Title: Arabidopsis thaliana Auxin transporter protein 1 (AUX1) [Q96247]

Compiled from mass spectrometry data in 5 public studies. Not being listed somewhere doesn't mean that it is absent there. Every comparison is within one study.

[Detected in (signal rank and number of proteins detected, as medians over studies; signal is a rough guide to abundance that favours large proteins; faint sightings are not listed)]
- root: no. 2000 of 7100 (4 studies, 1400 to 2800)
- shoot: no. 2400 of 6100 (2 studies, 2300 to 2500)

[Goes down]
- nitrogen starvation vs control with nitrogen, in atg7 knockout, in Arabidopsis thaliana plants: 2.5-fold (n=4)